## RHTO_04258, Vacuolar proton pump subunit B in Rhodotorula toruloides [M7X730]

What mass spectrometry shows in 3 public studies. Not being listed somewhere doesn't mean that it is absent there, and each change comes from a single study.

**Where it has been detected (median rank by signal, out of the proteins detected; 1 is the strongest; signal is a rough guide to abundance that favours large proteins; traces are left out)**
* cultured cells [no. 460 of 2800 (3 studies, 390 to 660)]

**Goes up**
* Rhodotorula toruloides cells grown on xylose in batch bioreactors | 120 h stationary phase vs 48 h exponential phase | 1.6× (n=3)
* Rhodotorula toruloides cells grown on xylose in batch bioreactors | 168 h late stationary phase vs 48 h exponential phase | 1.6× (n=3)